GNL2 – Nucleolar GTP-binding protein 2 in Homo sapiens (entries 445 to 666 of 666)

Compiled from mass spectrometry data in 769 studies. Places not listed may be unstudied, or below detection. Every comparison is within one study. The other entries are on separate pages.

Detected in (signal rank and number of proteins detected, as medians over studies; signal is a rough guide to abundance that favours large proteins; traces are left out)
SCaBER cells | rank 3600 of 5400 (1 study)
peripheral blood mononuclear cells | rank 3900 of 6100 (2 studies, 3700 to 4000)
iPSC-derived retinal pigment epithelium | rank 4400 of 7600 (1 study)
PNT1A cells | rank 3700 of 5300 (1 study)
mobilized peripheral blood CD34+ cells | rank 4700 of 8300 (1 study)
melanoma | rank 4400 of 7400 (2 studies, 4300 to 4500)
metastatic pancreatic ductal adenocarcinoma tumor | rank 4300 of 7000 (1 study)
head and neck squamous cell carcinoma tumor | rank 5000 of 9200 (1 study)
umbilical vein endothelial cells | rank 4000 of 5900 (2 studies, 3600 to 4400)
leukemic stem/progenitor cells | rank 4700 of 7800 (1 study)
patient-derived tumoroids | rank 4300 of 6600 (1 study)
enteroids | rank 4300 of 6300 (1 study)
choroid plexus organoids | rank 4300 of 6300 (1 study)
prostate cancer organoids | rank 4600 of 7100 (1 study)
articular chondrocytes | rank 4700 of 7200 (1 study)
microglia | rank 4800 of 7200 (1 study)
skin organoid epidermis | rank 4700 of 7100 (1 study)
pancreatic islets | rank 4700 of 6900 (1 study)
iPSC-derived macrophages | rank 5900 of 9100 (1 study)

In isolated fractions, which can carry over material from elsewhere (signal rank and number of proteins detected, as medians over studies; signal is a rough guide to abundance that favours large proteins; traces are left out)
Huh7 cells, nucleus | rank 150 of 4200 (1 study)
RPE1 cells, chromatin | rank 340 of 4600 (1 study)
fibroblasts, nucleus | rank 430 of 6600 (1 study)
fibroblasts, nucleus (Homo sapiens with Murine respirovirus) | rank 440 of 6600 (1 study)
HEK293 cells, polysome fractions 11-20 | rank 270 of 2300 (1 study)
HCT116 cells, nucleoli | rank 200 of 970 (1 study)
HEK293 cells, polysome fractions 9-10 | rank 380 of 2900 (1 study)
HEK293T cells, microsomes | rank 600 of 6400 (1 study)
HEK293 cells, chromatin | rank 520 of 4500 (1 study)
ARH-77 cells, cell surface | rank 400 of 2500 (1 study)
H1299 cells, nuclear inclusions | rank 470 of 3300 (1 study)
HEK293 cells, Sarkosyl-soluble fraction | rank 570 of 3300 (1 study)
KU812 cells, RNA-binding proteome | rank 370 of 1400 (1 study)
foreskin fibroblasts, nucleus | rank 780 of 4500 (1 study)
RPMI 8226 cells, cell surface | rank 690 of 3400 (1 study)
U2OS cells, chromatin | rank 710 of 3100 (1 study)
HEK293F cells, nucleus | rank 930 of 5100 (1 study)
glioblastoma cells, mitochondria-associated membranes | rank 1200 of 7500 (1 study)
engineered vascular tissue, ECM-enriched extract (guanidine) | rank 1200 of 7800 (1 study)
REH cells, cell surface | rank 660 of 2300 (1 study)
KBM-7 cells, chromatin | rank 860 of 3200 (1 study)
U2OS cells, nucleus | rank 840 of 3100 (1 study)
HCT116 cells, nucleus | rank 930 of 3700 (2 studies, 630 to 1200)
L363 cells, cell surface | rank 850 of 3000 (1 study)
rhabdomyosarcoma cells, membranes | rank 1200 of 4500 (1 study)
naive pluripotent stem cells, chromatin | rank 1500 of 5600 (1 study)

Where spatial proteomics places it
nucleus | U2OS cells, NCI-H1975 cells, NCI-H727 cells, Flp-In 293 cells, THP-1 cells, iNeurons, HCT116 cells, CFBE41o- cells

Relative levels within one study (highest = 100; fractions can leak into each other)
induced pluripotent stem cells 100, embryoid bodies 75, foreskin fibroblasts 38
REH cells cell surface 100, RS4;11 cells cell surface 64, SUP-B15 cells cell surface 50, SEM cells cell surface 42, down to BV-173 cells cell surface 15
Kasumi-1 cells 100, PLB-985 cells 98, HL-60 cells 81, OCI-AML3 cells 75, down to MM1 cells 32
G-361 cells 100, SK-MEL-3 cells 93, A375 cells 66, SH-4 cells 47, down to RPMI-7951 cells 42
induced pluripotent stem cells 100, HUVEC 30, iPSC-derived endothelial cells 26
HCT116 cells 100, HEK293T cells 69, RPE1 cells 61, U2OS cells 44
HuH-6 cells 100, HLE cells 74, HLF cells 67, HepG2 cells 58, down to SNU-387 cells 29
BLM cells 100, SK-MEL-2 cells 86, LPS141 cells 84, SK-MEL-147 cells 79, down to NCI-H1975 cells 49
MIA PaCa-2 cells 100, HPAC cells 92, SW1990 cells 69, PANC-1 cells 54, down to Panc 10.05 cells 37
Huh-6 cells 100, HLE cells 74, HLF cells 66, HepG2 cells 59, down to SNU-387 cells 28
ES-2 cells 100, OVSAHO cells 66, JHOC-5 cells 59, CaOV3 cells 52, down to KURAMOCHI cells 30
K562 cells 100, NOMO-1 cells 44, MOLM-16 cells 38
fractions of HEK293T cells: microsomes 100, REEP5-positive ER membrane vesicles 35, whole 28
fractions of HEK293T cells: microsomes 100, SEC61b-positive ER membrane vesicles 72, whole 37

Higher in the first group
human A375 melanoma cells | CR-1-31-B (10 nM, 36 h) vs DMSO | 1.7-fold (n=4)
BRAF-inhibitor-resistant human A375R melanoma cells selected with PLX4032 | CR-1-31-B (10 nM, 36 h) vs DMSO | 1.7-fold (n=4)
human A549 cells | NS1 G184R vs NS1 G184 virus (S103/I106 background) | 1.6-fold (n=6)
primary B cells isolated from human peripheral blood and cultured | EBV infection (2 days) vs uninfected | 2.5-fold (n=3)
primary B cells isolated from human peripheral blood and cultured | EBV infection (4 days) vs uninfected | 1.8-fold (n=3)
primary B cells isolated from human peripheral blood and cultured | EBV infection (7 days) vs uninfected | 1.7-fold (n=3)
primary B cells isolated from human peripheral blood and cultured | EBV infection (14 days) vs uninfected | 1.5-fold (n=3)
primary normal human bronchial epithelial cells (NHBE) grown in culture | DZNep vs vehicle, mock-infected | 1.6-fold (n=6)
primary normal human bronchial epithelial cells (NHBE) grown in culture | DZNep vs vehicle, SARS-CoV infected | 1.9-fold (n=6)
primary normal human bronchial epithelial cells (NHBE) grown in culture | DZNep vs vehicle, SARS-CoV-2 infected | 2.9-fold (n=6)
human Caco-2 cells | TNFa-mix vs untreated | 2.2-fold (n=6)
cultured human cells | covalent PIN1 inhibitor CL41 vs DMSO | 1.4-fold (n=2)
human HEK293T cells | MG132 vs DMSO in complete medium | 1.6-fold (n=4)
human HFF-1 foreskin fibroblasts | HCMV infection (72 h) vs mock, in wild-type cells | 1.6-fold (n=4)
human HT-29 colorectal adenocarcinoma cells | 50 µM mitragynine (24 h) vs DMSO vehicle | 1.6-fold (n=5)
human Huh7 hepatoma cells | MERS-CoV infection (24 h) vs mock | 1.3-fold (n=3)
human induced pluripotent stem cells 201B7 vs human dermal fibroblasts HDF1388 in culture | iPSC 201B7 vs parental dermal fibroblasts | 3.4-fold (n=3)
laser-microdissected inner epidermis (excluding stratum corneum) of human skin biopsies | lesional psoriasis skin vs healthy control skin | 1.6-fold (n=8)
human induced pluripotent stem cells differentiated into keratinocytes in culture | passage 0 vs day 17 of differentiation | 1.6-fold (n=5)
human KGN granulosa tumor cells | PUM2 siRNA vs non-targeting siRNA | 1.6-fold (n=3)
IL-2 expanded human MAIT cells isolated from blood and cultured | stimulation (anti-CD3/CD28, IL-12, IL-18, 18 h) vs IL-2 only | 2.2-fold (n=4)
human MCF-7 breast cancer cells | FGF4 (24 h) vs control | 1.9-fold (n=3)
human MDA-MB-231BR breast cancer cells | Plasmax vs DMEM culture medium | quantified only in Plasmax (n=3)
human MDA-MB-435 cells | CPYPP (10 µM, 24 h) vs untreated | 2.6-fold (n=2)
human MIA PaCa-2 pancreatic cancer cells | JPH203 vs untreated | 1.3-fold (n=3)
human PANC-1 pancreatic cancer cells | PRLX-93936 (500 nM, 10 h) vs DMSO | 1.8-fold (n=3)
human induced pluripotent stem cell-derived retinal pigment epithelium monolayers | 12 h after enzymatic dissociation vs undissociated monolayer | 2.1-fold (n=3)
human induced pluripotent stem cell-derived retinal pigment epithelium monolayers | 48 h after enzymatic dissociation vs undissociated monolayer | 1.7-fold (n=3)
in vitro differentiated human SGBS adipocytes | 10 µM TBBPA vs DMSO (8 days) | 1.7-fold (n=4)
human UM-Chor1 chordoma cells expressing Cas9 | TBXT-inhibiting DARPin D4 vs control DARPin E3_5, both with non-targeting sgRNA | 1.6-fold (n=3)

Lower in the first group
human 1BR3-hTERT immortalized fibroblasts | 6 Gy irradiation (48 h) vs untreated, in PBRM1 knockout cells | 1.4-fold (n=2)
human 22Rv1 prostate cancer cells vs human RWPE-1 benign prostate epithelial cells | 22Rv1 prostate cancer cells vs benign RWPE-1 cells, both in MEM | 2.1-fold (n=3)
human A431 epidermoid carcinoma cells | gefitinib (48 h) vs untreated, both with control siRNA | 1.3-fold (n=3)
human A549 cells | PR8 wild-type influenza A virus infection vs mock | 1.6-fold (n=6)
chromatin fraction of human BLaER1 cells | 24 h after induction vs uninduced, both DMSO vehicle | 2.3-fold (n=3)
surgically resected breast tissue from patients with triple-negative breast cancer | triple-negative breast tumor vs matched adjacent non-tumor tissue | 3.1-fold (n=9)
primary normal human bronchial epithelial cells (NHBE) grown in culture | SARS-CoV-2 infection vs mock, both vehicle-treated | 1.5-fold (n=6)
human BT-549 breast cancer cells vs human MCF-10A breast epithelial cells | BT-549 triple-negative breast cancer cells vs non-tumorigenic MCF-10A cells | 1.9-fold (n=9)
human cerebral organoids derived from stem cells | day 25 vs day 0 of differentiation | 1.6-fold (n=4)
human cerebral organoids derived from stem cells | day 43 vs day 0 of differentiation | 2.5-fold (n=4)
human cerebral organoids derived from stem cells | day 70 vs day 0 of differentiation | 2.8-fold (n=4)
human cerebral organoids derived from stem cells | day 120 vs day 0 of differentiation | 2.8-fold (n=4)
human CHLA-10 Ewing sarcoma cells with doxycycline-inducible EWSR1-FLI1 shRNA | doxycycline-induced EWSR1-FLI1 knockdown vs untreated | 1.7-fold (n=3)
primary human coronary artery endothelial cells cultured for 7 days | 1% O2 vs 20% O2 for 7 days | 1.6-fold (n=5)
10-week cortical organoids differentiated from human induced pluripotent stem cells vs human induced pluripotent stem cells (UCLiOO017-A-1 line) | cortical organoids (IDMA medium) vs undifferentiated iPSCs | 30-fold (n=3)
10-week cortical organoids differentiated from human induced pluripotent stem cells vs human induced pluripotent stem cells (UCLiOO017-A-1 line) | cortical organoids (BrainPhys medium) vs undifferentiated iPSCs | 30-fold (n=3)
cultured human cells (FamC set) | Torin vs DMSO | 1.5-fold (n=4)
cultured human cells (FamB set) | Torin vs DMSO | 1.3-fold (n=4)
embryoid bodies differentiated from human hi12 iPSCs vs human hi12 induced pluripotent stem cells | embryoid bodies vs iPSCs | 1.3-fold (n=3)
embryoid bodies differentiated from human H9 embryonic stem cells vs human H9 embryonic stem cells | embryoid body differentiation vs undifferentiated stem cells | 1.5-fold (n=3)
embryoid bodies differentiated from human HS980 embryonic stem cells vs human HS980 embryonic stem cells | embryoid body differentiation vs undifferentiated stem cells | 1.7-fold (n=3)
human EW-7 Ewing sarcoma cells with doxycycline-inducible EWSR1-FLI1 shRNA | doxycycline-induced EWSR1-FLI1 knockdown vs untreated | 1.6-fold (n=3)
human gingival fibroblasts cultured in vitro | HSV-1 infection 36 h vs 0 h | 1.6-fold (n=3)
human gingival fibroblasts cultured in vitro | HSV-1 infection 48 h vs 0 h | 1.6-fold (n=3)
human gingival fibroblasts cultured in vitro | HSV-1 infection 72 h vs 0 h | 1.6-fold (n=3)
human H1944 lung adenocarcinoma cells grown after hormone deprivation | hydrocortisone (2.75 µM, 48 h) vs vehicle | 2.2-fold (n=3)
human HCC827 lung adenocarcinoma cells | gefitinib-resistant HCC827/GR vs parental HCC827 | 1.8-fold (n=3)
human HCT116 cells with auxin-inducible degron-tagged UPF1 | auxin-induced UPF1 depletion (24 h) vs DMSO | 1.6-fold (n=4)
urea-soluble insoluble fraction of human HEK293 cells transfected with huntingtin exon 1 constructs | Httex1 72Q vs Httex1 16Q | 1.8-fold (n=3)
human HEK293 cells | COX6B1 knockout vs wild type | 1.5-fold (n=3)
human HEK293 cells | ATP5F1B knockout vs wild type | 1.5-fold (n=3)
human HEK293T cells | chronic heat stress 39 °C for 4 days vs 37 °C, wild type | 2-fold (n=3)
human HEK293T cells | chronic heat stress 39 °C for 4 days vs 37 °C, Hsp90α knockout | 1.8-fold (n=3)
human HEK293T cells | chronic heat stress 39 °C for 1 day vs 37 °C, Hsp90β knockout | 1.6-fold (n=3)
human HEK293T cells | chronic heat stress 39 °C for 4 days vs 37 °C, Hsp90β knockout | 1.9-fold (n=3)
human HEK293T cells | cysteine-free medium vs complete medium (24 h) | 2.1-fold (n=4)
CD34-positive hematopoietic stem cells from mobilized peripheral blood of healthy donors, expanded in vitro | 14 days on 2D polystyrene vs day 0 | 1.8-fold (n=4)
CD34-positive hematopoietic stem cells from mobilized peripheral blood of healthy donors, expanded in vitro | 14 days on 3D PDMS scaffolds vs day 0 | 1.9-fold (n=4)
human hematopoietic stem cells cultured ex vivo | day 11 vs day 7 of culture | 4.8-fold (n=4)
human HT-1080 fibrosarcoma cells | miR-940 overexpression vs control pre-miR transfection | 2.1-fold (n=4)
human hTERT RPE-1 retinal pigment epithelial cells | ionizing radiation-induced senescence vs proliferating cells | 2.7-fold (n=4)
human Huh7 hepatoma cells | SARS-CoV infection (48 h) vs mock | 1.3-fold (n=3)
human Huh7.5 hepatoma cells transduced with lentivirus | dengue virus 2 infection vs mock, in empty-vector control cells | 2.1-fold (n=5)
human imBMEP-A immortalized bone marrow erythroid progenitor cells | day 7 vs day 0 of differentiation | 29-fold (n=8)
proliferative early-passage human IMR90 lung fibroblasts | Inflachromene (5 days) vs untreated | 2.5-fold (n=3)
induced hepatocytes differentiated from human iPSCs in culture vs human induced pluripotent stem cells | induced hepatocytes vs iPSCs, both control | 2.9-fold (n=5)
H9 human embryonic stem cells differentiating into induced neurons by NGN2 induction | day 2 vs day 0 of neuronal differentiation | 1.6-fold (n=2)
H9 human embryonic stem cells differentiating into induced neurons by NGN2 induction | day 4 vs day 0 of neuronal differentiation | 1.7-fold (n=2)
H9 human embryonic stem cells differentiating into induced neurons by NGN2 induction | day 6 vs day 0 of neuronal differentiation | 1.8-fold (n=2)
H9 human embryonic stem cells differentiating into induced neurons by NGN2 induction | day 8 vs day 0 of neuronal differentiation | 2.2-fold (n=2); this study has 2 more such comparisons
human iPSC-derived NGN2-induced glial-free excitatory neurons (igNeurons) differentiated from iPSCs | 9 days of differentiation vs undifferentiated iPSCs | quantified only in iPSC day 0 (n=3)
human iPSC-derived NGN2-induced glial-free excitatory neurons (igNeurons) differentiated from iPSCs | day 40 neurons vs undifferentiated iPSCs | quantified only in iPSC day 0 (n=3)
human iPSC-derived cells carrying doxycycline-inducible NGN2, cultured feeder-free | day 7 of neuronal induction vs undifferentiated iPSCs | 2.9-fold (n=3)
human iPSC-derived cells carrying doxycycline-inducible NGN2, cultured feeder-free | day 14 of neuronal induction vs undifferentiated iPSCs | 2.6-fold (n=3)
human iPSC-derived cardiomyocytes | day 60 vs day 5 of maturation, wild type | quantified only in WT day 5 (n=3)
human iPSC-derived cardiomyocytes | day 60 vs day 5 of maturation, cTnC D65A mutant | 7.6-fold (n=3)
human iPSC-derived endothelial cells vs human induced pluripotent stem cells | iPSC-derived endothelial cells (day 21) vs undifferentiated iPSCs | 3.3-fold (n=3)
human induced pluripotent stem cells differentiated into keratinocytes in culture | day 17 of differentiation vs day 0 | 3.6-fold (n=5)
human KOLF2.1J iPSCs differentiated into neurons in culture | day 7 of neuronal differentiation vs undifferentiated iPSCs | 2.8-fold (n=5)
human KOLF2.1J iPSCs differentiated into neurons in culture | day 10 of neuronal differentiation vs undifferentiated iPSCs | 3.9-fold (n=5)
human KOLF2.1J iPSCs differentiated into neurons in culture | day 14 of neuronal differentiation vs undifferentiated iPSCs | 4.9-fold (n=5)
human KOLF2.1J iPSCs differentiated into neurons in culture | day 21 of neuronal differentiation vs undifferentiated iPSCs | 5.1-fold (n=5)
human KOLF2.1J iPSCs differentiated into neurons in culture | day 28 of neuronal differentiation vs undifferentiated iPSCs | 4.5-fold (n=5)
human NGN3-inducible iPSC-derived neurons (NGN3m line) differentiated in culture | day 5 vs day 0 of doxycycline-induced NGN3 differentiation | 1.7-fold (n=3)
human K562 cells with SNORD127 gene inactivated | PMA vs untreated, in SNORD127-inactivated cells | 1.7-fold (n=3)
human K562 cells with SNORD91A gene inactivated | PMA vs untreated, in SNORD91A-inactivated cells | 1.5-fold (n=4)
human LNCaP prostate cancer cells grown as 3D organoids in matrix | bicalutamide-resistant vs parental | 1.5-fold (n=4)
human LNCaP cells grown in charcoal-stripped serum medium | 10 nM R1881 vs ethanol vehicle | 1.5-fold (n=3)
human LUHMES cells differentiated towards neurons in culture | day 15 of differentiation vs day 0, wild type | 3.8-fold (n=3)
human MCF10A cells | TGF-β1 (10 days) vs untreated | 1.3-fold (n=2)
human MCF7 breast cancer cells | STARD7 shRNA knockdown vs control shRNA | 1.8-fold (n=3)
human MCF7 breast cancer cells | long-term estrogen deprivation vs parental regular medium | 1.6-fold (n=3)
human MDA-MB-231 breast cancer cells | palbociclib (7 days) vs DMSO, in serum-containing medium | 2.2-fold (n=2)
human MDA-MB-231 breast cancer cells | palbociclib (7 days) vs DMSO, serum-free medium for the last 24 h | 1.9-fold (n=3)
human MDA-MB-231 breast cancer cells | actinomycin D (18 h) vs untreated | quantified only in untreated (n=5)
human MDA-MB-231 breast cancer cells | BMH-21 (18 h) vs untreated | 1.7-fold (n=5)
human MDA-MB-231 triple-negative breast cancer cells | TR-57 (150 nM, 48 h) vs DMSO vehicle | 1.9-fold (n=11)
human MDA-MB-231 breast cancer cells vs human MCF-10A breast epithelial cells | MDA-MB-231 triple-negative breast cancer cells vs non-tumorigenic MCF-10A cells | 1.9-fold (n=9)
human MDA-MB-231 triple-negative breast cancer cells | radioresistant vs parental (radiosensitive) | 2.8-fold (n=3)
3D neural stem cell spheroids derived from human SBAD2 iPSCs by neural induction vs human SBAD2 induced pluripotent stem cells | day 21 neural stem cells vs day 0 iPSCs | quantified only in hiPSC D0 (n=5)
human PANC-1 pancreatic cancer cells | RMC-7977 (168 h) vs DMSO | 1.7-fold (n=3)
pancreatic cells differentiated in vitro from human embryonic stem cell line HUES8 | day 59 duct-like organoids vs day 13 pancreatic progenitors | 1.4-fold (n=3)
human PaTu-8902 pancreatic cancer cells | 5 uM brequinar (24 h) vs DMSO | 1.9-fold (n=3)
human PaTu-8902 pancreatic cancer cells | 500 nM brequinar (7 days) vs DMSO | 1.6-fold (n=3)
human PaTu-8902 pancreatic cancer cells | 5 uM brequinar (7 days) vs DMSO | 2.4-fold (n=3)
human PaTu-8988T pancreatic cancer cells | 5 uM brequinar (24 h) vs DMSO | 1.9-fold (n=3)
human PC3 prostate cancer cells vs human RWPE-1 benign prostate epithelial cells | PC3 prostate cancer cells vs benign RWPE-1 cells, both in MEM | 2.1-fold (n=3)
human RD embryonal rhabdomyosarcoma cells | STAU1 knockdown vs control | 1.5-fold (n=3)
human ReNcell neural stem cells differentiated into neurons | day 3 vs day 0 of neuronal induction, 2D culture | 2.2-fold (n=2)
human ReNcell neural stem cells differentiated into neurons | day 8 vs day 0 of neuronal induction, 2D culture | 2.5-fold (n=2)
human ReNcell neural stem cells differentiated into neurons | day 18 vs day 0 of neuronal induction, 2D culture | 2.3-fold (n=2)
human ReNcell neural stem cells differentiated into neurons | day 3 vs day 0 of neuronal induction, 3D culture | 2-fold (n=2); this study has 2 more such comparisons
DNA-cross-linked proteins purified (PxP) from human RPE1 cells | 6 h recovery vs no recovery after 1.75 mM formaldehyde, wild type | 2.2-fold (n=3)
human SH-SY5Y neuroblastoma cells | FT671 vs DMSO, undifferentiated | 2.3-fold (n=3)
human SH-SY5Y neuroblastoma cells | differentiation for 10 days vs undifferentiated, wild type | 1.5-fold (n=3)
human SW620 colorectal cancer cells | oxaliplatin vs untreated, both with OGT knockdown | quantified only in siOGT (n=3)
PMA-differentiated human THP-1 macrophages | MVA infection (12 h) vs mock-infected (12 h) | 1.4-fold (n=2)
PMA-differentiated human THP-1 macrophages | MVA infection with cytosine arabinoside (12 h) vs mock-infected (12 h) | 1.4-fold (n=2)
human naive pluripotent stem cells differentiated in 2D culture toward trophectoderm | 2% DMSO vs N2B27 medium without DMSO | 1.8-fold
human U1 promonocytic cells latently infected with HIV-1 | DON vs untreated | 1.7-fold (n=3)
human U1 promonocytic cells latently infected with HIV-1 | DON plus prostratin vs untreated | 1.8-fold (n=3)
human U937 promonocytic cells | DON vs untreated | 1.5-fold (n=3)
human U937 promonocytic cells | DON plus prostratin vs untreated | 1.8-fold (n=3)
tissue-engineered human veins | reconditioning with whole blood vs decellularized | 1.3-fold (n=15)
human WI-38 fibroblast cells | aging vs control | 1.8-fold
human WPMY-1 prostate stromal cells | miR-141 overexpression vs scrambled control | 2.5-fold (n=3)

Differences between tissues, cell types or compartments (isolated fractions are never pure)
Homo sapiens CD4+ T cells | nucleus vs cytosol, resting cells | 2.1-fold higher (n=3)
Homo sapiens cultured cells | nucleus vs cytoplasm in mock-infected cells | 71-fold higher (n=4)
Homo sapiens | fibroblasts vs embryonic stem cells | 1.8-fold lower (n=3)
Homo sapiens | fibroblasts vs iPSCs | 2.6-fold lower (n=3)
Homo sapiens | foreskin fibroblasts vs H9 embryonic stem cells | 1.5-fold lower (n=3)
Homo sapiens | foreskin fibroblasts vs HS980 embryonic stem cells | 1.6-fold lower (n=3)
Homo sapiens foreskin fibroblasts | nuclear vs cytoplasmic fraction, mock-infected | 7.7-fold higher (n=3)
Homo sapiens HEK293F cells | nuclear fraction vs cytoplasmic fraction | 13-fold higher (n=4)
human HEK293T cells expressing cleavable epitope-tagged REEP5 | microsomes vs cell lysate | 3.3-fold higher (n=3)
human HEK293T cells expressing cleavable epitope-tagged SEC61b | microsomes vs cell lysate | 2.6-fold higher (n=3)
Homo sapiens | hepatic stellate cells vs hepatocytes | 4-fold higher (n=3)
Homo sapiens | HT-29 cells vs iPSCs | 1.4-fold lower (n=3)
Homo sapiens | HUVECs vs iPSCs | 2.8-fold lower (n=3)
Homo sapiens | KURAMOCHI vs OVSAHO cells | 2.2-fold lower (n=6)
Homo sapiens | KURAMOCHI vs NIHOVCAR3 cells | 1.7-fold lower (n=6)
Homo sapiens | KURAMOCHI vs CAOV3 cells | 1.7-fold lower (n=6)
Homo sapiens | liver sinusoidal endothelial cells vs hepatocytes | 3.3-fold higher (n=3)
Homo sapiens | hSYN1::dTomato+ neurons vs SOX2::EGFP+ progenitors at day 40 | 1.3-fold lower (n=3)
Homo sapiens | hSYN1::dTomato+ neurons vs SOX2::EGFP+ progenitors at day 60 | 1.4-fold lower (n=3)
Homo sapiens | skull vs pelvis | 2.8-fold lower (n=15)

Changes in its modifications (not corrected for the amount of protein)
K303 acetylation (Q13823): human HAP1 cells | HDAC3 knockout with catalytically inactive HDAC3 vs wild type | 1.8-fold higher (n=3)
K408 acetylation (Q13823): human HAP1 cells | HDAC3 knockout with catalytically inactive HDAC3 vs wild type | 1.5-fold higher (n=3)
K680 acetylation (Q13823): human JJN3 multiple myeloma cells | KANSL2 knockout vs wild type | 1.4-fold higher (n=4)
S234 phosphorylation (Q13823): human SU-DHL-4 cells | additional 10% serum (10 min) vs untreated | 87-fold higher (n=4)
S580 and/or S582 phosphorylation (Q13823): human PANC-1 pancreatic carcinoma cells | vvDD-IL2 vaccinia virus infection vs mock | 1.4-fold lower (n=4)
S580 and/or S582 phosphorylation (Q13823): human SW-480 colorectal adenocarcinoma cells | LB-100 (4 µM, 12 h) vs untreated | 1.7-fold lower (n=4)